# Mogs (Mannosyl-oligosaccharide glucosidase) in Mus musculus [Q80UM7] (entries 1 to 201 of 403)

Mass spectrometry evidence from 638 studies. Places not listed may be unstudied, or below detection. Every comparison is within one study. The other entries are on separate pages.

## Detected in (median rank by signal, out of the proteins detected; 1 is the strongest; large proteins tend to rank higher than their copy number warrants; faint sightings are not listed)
  intestinal crypt (Paneth cell-enriched) — #170 of 1000 (1 study)
  pancreas — #370 of 4800 (4 studies, 210 to 700)
  dorsal root ganglion macrophages — #270 of 1900 (1 study)
  J774A.1 cells — #530 of 5900 (1 study)
  liver-recruited macrophages — #470 of 4600 (1 study)
  lineage-negative bone marrow cells — #440 of 4000 (1 study)
  immortalized macrophages — #500 of 4900 (1 study)
  activated CD4+ T cells — #520 of 4600 (2 studies, 490 to 540)
  proximal colon — #600 of 5900 (1 study)
  tear fluid — #290 of 1300 (2 studies, 160 to 410)
  pancreatic islets — #610 of 5700 (6 studies, 380 to 820)
  hepatocytes — #620 of 5300 (4 studies, 520 to 1700)
  ovary — #730 of 6900 (2 studies, 600 to 860)
  BMA3.1A7 cells — #650 of 5500 (1 study)
  small intestine epithelium — #590 of 4200 (2 studies, 390 to 790)
  ileum — #710 of 6100 (1 study)
  lacrimal gland — #350 of 1500 (1 study)
  bone marrow — #620 of 4400 (4 studies, 96 to 1000)
  activated B cells — #820 of 7800 (2 studies, 780 to 870)
  Paneth cells (Mus musculus with Salmonella enterica) — #640 of 4600 (1 study)
  bone marrow monocytes — #600 of 4100 (1 study)
  spermatocytes — #790 of 7000 (1 study)
  distal colon — #730 of 6000 (1 study)
  Paneth cells — #640 of 4600 (1 study)
  MIN6 cells — #720 of 5600 (2 studies, 530 to 910)
  colon epithelial cells — #740 of 5800 (4 studies, 570 to 1400)
  hepatoma cells — #900 of 8600 (1 study)
  AML cells — #750 of 5600 (1 study)
  Th2 cells — #860 of 7200 (2 studies, 600 to 1100)
  colon (Mus musculus with Citrobacter rodentium) — #710 of 4700 (1 study)
  sublingual gland — #650 of 3900 (1 study)
  spinal cord stem cell cultures — #730 of 4900 (1 study)
  spinal cord macrophages — #970 of 8400 (1 study)
  blood progenitor cells — #970 of 8300 (1 study)
  intestinal epithelial cells — #920 of 7300 (1 study)
  immortalized bone marrow-derived macrophages — #830 of 5700 (2 studies, 800 to 860)
  primary hepatocytes — #770 of 4900 (2 studies, 490 to 1100)
  forebrain excitatory neurons — #760 of 4700 (1 study)
  cytotoxic T cells — #910 of 6600 (5 studies, 760 to 1300)
  preCFU-E bone marrow progenitors — #750 of 4400 (1 study)
  spleen B cells — #870 of 5900 (2 studies, 750 to 1000)
  forepaw — #680 of 3500 (1 study)
  CD8+ T cells — #930 of 6500 (14 studies, middle half 800 to 1200)
  small intestine — #900 of 6000 (2 studies, 800 to 990)
  Neuro-2a cells — #850 of 5200 (4 studies, 490 to 1300)
  γδT17 cells — #920 of 6100 (1 study)
  Ba/F3 cells — #830 of 4900 (3 studies, 360 to 1000)
  Y1 cells — #690 of 3400 (1 study)
  thymus — #1100 of 7800 (3 studies, 1000 to 1200)
  RAW264.7 cells — #860 of 4900 (5 studies, 590 to 1200)
  Hoxb8 progenitor cells — #860 of 4800 (1 study)
  EpH4 cells — #530 of 1800 (1 study)
  colon epithelium (Mus musculus with Citrobacter rodentium) — #990 of 6300 (1 study)
  T cells — #890 of 5100 (4 studies, 720 to 1200)
  liver endothelial cells — #800 of 4100 (1 study)
  naive CD8+ T cells — #870 of 4700 (2 studies, 750 to 990)
  bone marrow-derived dendritic cells (Mus musculus with Murine coronavirus) — #640 of 2600 (1 study)
  muscle stem cells — #970 of 5900 (2 studies, 580 to 1400)
  dendritic cells — #300 of 560 (1 study)
  large intestine — #1100 of 7300 (1 study)
  naive CD4+ T cells — #760 of 3500 (4 studies, 430 to 1200)
  B cells — #1000 of 6000 (3 studies, 900 to 1500)
  somites — #1100 of 7500 (1 study)
  Hoxb8-derived neutrophils — #820 of 3900 (1 study)
  glomeruli — #1300 of 9700 (1 study)
  KP-1 cells — #790 of 3600 (1 study)
  anterior presomitic mesoderm — #1100 of 7500 (1 study)
  podocytes — #980 of 5500 (2 studies, 910 to 1000)
  liver — #920 of 4800 (91 studies, middle half 770 to 1100)
  cecal submucosal edema — #610 of 2100 (1 study)
  leukemia stem cells — #1000 of 6100 (2 studies, 790 to 1300)
  N9 microglia — #1100 of 6300 (1 study)
  spleen — #1100 of 6300 (12 studies, middle half 860 to 1300)
  primary neurons — #1300 of 9200 (1 study)
  sperm — #890 of 4200 (3 studies, 500 to 1600)
  osteoclasts — #820 of 3400 (1 study)
  B16 cells — #1000 of 5600 (1 study)
  RAW264.7 cells (Mus musculus with Streptococcus suis) — #760 of 2800 (1 study)
  LLC cells — #1100 of 5500 (1 study)
  intestinal crypts — #880 of 3800 (2 studies, 320 to 1400)
  pancreatic epithelial cells — #1000 of 5400 (1 study)
  blood basophils — #870 of 3700 (1 study)
  lung fibroblasts — #1200 of 7100 (1 study)
  intestinal organoids — #970 of 4600 (3 studies, 700 to 1400)
  nucleus accumbens — #1100 of 5400 (1 study)
  alveolar macrophages — #920 of 4000 (1 study)
  pericytes — #1100 of 5000 (1 study)
  bone marrow inflammatory monocytes — #1200 of 6700 (1 study)
  cortical cultures (Mus musculus with Human alphaherpesvirus 1) — #960 of 4100 (1 study)
  T-cell blasts — #970 of 4100 (1 study)
  MutuDC cells — #1200 of 6400 (1 study)
  activated T cells — #730 of 2300 (1 study)
  submandibular gland — #950 of 3900 (1 study)
  microglia — #1200 of 5600 (10 studies, middle half 920 to 1700)
  Th17 cells — #1100 of 4600 (2 studies, 800 to 1300)
  MEF cells — #1100 of 5100 (1 study)
  neural stem cells — #1300 of 6500 (2 studies, 1200 to 1300)
  stomach — #1400 of 7700 (3 studies, 1100 to 1500)
  epididymal white adipose tissue — #1200 of 6200 (3 studies, 1200 to 2500)
  preMegE bone marrow progenitors — #1000 of 4200 (1 study)
  fibroblasts — #1300 of 6400 (2 studies, 1100 to 1500)
  bone marrow neutrophils — #970 of 3700 (4 studies, 600 to 1200)
  posterior presomitic mesoderm — #1400 of 7400 (1 study)
  gastric epithelial cells — #1100 of 4400 (1 study)
  natural killer cells — #1100 of 4600 (2 studies, 780 to 1400)
  induced regulatory T cells — #990 of 3800 (1 study)
  blood myeloid cells — #1300 of 6000 (1 study)
  IMG microglial cells — #1400 of 7700 (2 studies, 1000 to 1800)
  colon — #990 of 3700 (10 studies, middle half 870 to 1300)
  hippocampal neurons — #1400 of 7300 (2 studies, 1200 to 1600)
  KPK cells — #990 of 3700 (1 study)
  hematopoietic progenitor cells — #1300 of 6600 (1 study)
  lymph node T cells — #1400 of 7000 (1 study)
  jejunum — #1200 of 5400 (3 studies, 1100 to 2000)
  retinal progenitor cells — #1100 of 4700 (1 study)
  bone marrow-derived dendritic cells — #890 of 2900 (2 studies, 530 to 1300)
  fetal liver HSPCs — #1000 of 3800 (1 study)
  bone marrow pro/pre-B cells — #1100 of 4200 (1 study)
  dorsal root ganglion — #1500 of 7900 (3 studies, 1400 to 1700)
  kidney glomerulus — #1600 of 8800 (1 study)
  preosteoclasts — #1300 of 5600 (1 study)
  skin fibroblasts — #1300 of 5400 (1 study)
  back skin — #1100 of 3600 (1 study)
  GT1-7 cells — #1100 of 3700 (1 study)
  cortical cultures — #1200 of 4200 (1 study)
  CD4+ T cells — #1400 of 6600 (8 studies, middle half 1100 to 1900)
  kidney tubules — #1400 of 6100 (2 studies, 1300 to 1500)
  lung neutrophils — #1100 of 4000 (2 studies, 1000 to 1300)
  NIH-3T3 cells — #1300 of 4900 (7 studies, 700 to 2500)
  splenic red pulp macrophages — #1500 of 6400 (1 study)
  neural retina — #1400 of 6200 (2 studies, 1300 to 1600)
  head — #1400 of 5800 (1 study)
  cancer-associated fibroblasts — #1400 of 5500 (1 study)
  forearm bone — #1500 of 6400 (1 study)
  nucleus pulposus — #1200 of 4300 (1 study)
  BV-2 cells — #1500 of 6000 (5 studies, 1400 to 2000)
  AML12 cells — #1200 of 4100 (3 studies, 1100 to 1400)
  lymph node fibroblastic reticular cells — #1000 of 2800 (1 study)
  lung — #1500 of 5700 (19 studies, middle half 1100 to 2100)
  embryo head — #1700 of 7400 (1 study)
  gonadal white adipocytes — #1800 of 7600 (1 study)
  LM3 cells — #1600 of 5800 (1 study)
  mini-oocytes — #1600 of 6000 (1 study)
  peritoneal macrophages — #1700 of 6800 (1 study)
  femur — #1600 of 6200 (1 study)
  B16-F10 cells — #1800 of 7400 (1 study)
  colon secretory progenitor cells — #700 of 1100 (1 study)
  LSK hematopoietic stem and progenitor cells — #810 of 1500 (1 study)
  pelvis — #1600 of 6100 (1 study)
  bone marrow-derived macrophages — #1400 of 4300 (12 studies, middle half 1200 to 1600)
  inhibitory forebrain neurons — #1300 of 3800 (1 study)
  calvaria — #1400 of 4600 (1 study)
  spinal cord neural stem cells — #1600 of 5400 (1 study)
  bEnd.3 cells — #1600 of 5300 (2 studies, 1200 to 1900)
  CT26 cells — #980 of 2100 (1 study)
  skin — #1100 of 2700 (3 studies, 1100 to 1600)
  alveolar type 2 cells — #1300 of 3700 (1 study)
  aorta — #1400 of 4400 (3 studies, 1400 to 2200)
  Pfa1 cells — #1400 of 4100 (1 study)
  adipose tissue — #1800 of 6500 (1 study)
  thoracic aorta — #1900 of 7900 (1 study)
  colon absorptive progenitor cells — #880 of 1600 (1 study)
  Pfa1 embryonic fibroblasts — #950 of 1900 (1 study)
  round spermatids — #1700 of 6100 (2 studies, 1500 to 1900)
  Hepa 1-6 cells — #1700 of 6100 (2 studies, 660 to 2800)
  muscle — #1300 of 3500 (1 study)
  cortical neurons — #1600 of 5500 (7 studies, 870 to 2900)
  glomerulus — #1600 of 5100 (4 studies, 930 to 3200)
  intestinal villus — #710 of 1000 (1 study)
  colon enterocytes — #870 of 1500 (1 study)
  cardiac outflow tract — #1800 of 6200 (1 study)
  cultured microglia — #1900 of 7000 (1 study)
  embryonic cerebral cortex — #1800 of 6200 (2 studies, 1300 to 2200)
  3T3-L1 adipocytes — #1200 of 3000 (1 study)
  mast cells — #1800 of 6600 (1 study)
  visceral adipose tissue — #2100 of 8700 (1 study)
  lung tumor — #1600 of 5000 (2 studies, 1200 to 2000)
  NCU10K cells — #1400 of 3600 (1 study)
  superior mesenteric artery — #1100 of 2400 (1 study)
  marginal zone B cells — #1600 of 4900 (1 study)
  splenic marginal zone B cells — #1600 of 4900 (1 study)
  Hoxb8-FL cells — #1200 of 2600 (1 study)
  embryonic fibroblasts — #1800 of 6400 (22 studies, middle half 1300 to 2000)
  colon crypt stem cells — #920 of 1600 (1 study)
  kidney — #1600 of 5100 (25 studies, middle half 1200 to 2000)
  spermatogonia — #1800 of 5900 (2 studies)
  mesangial cells — #1400 of 3500 (1 study)
  testis — #1700 of 5500 (8 studies, middle half 1100 to 2400)
  peritoneal mast cells — #1700 of 4700 (1 study)
  paw skin — #2000 of 6900 (2 studies)
  NSC-34 cells — #1900 of 6300 (1 study)
  embryo — #1800 of 5400 (2 studies, 1500 to 2100)
  intestine — #1900 of 6000 (4 studies, 590 to 3400)
  brainstem — #1700 of 5000 (2 studies, 1500 to 2000)
  muscle satellite cells — #1300 of 2700 (1 study)
  gonadal adipose tissue — #2000 of 6400 (1 study)
  tenocytes — #2000 of 6200 (1 study)
  glomerular endothelial cells — #1600 of 4000 (1 study)
  mixed forebrain culture — #1500 of 3300 (1 study)
  synovial fluid cells — #1400 of 3100 (1 study)
  late 1-cell embryo — #1900 of 5200 (2 studies, 1800 to 2000)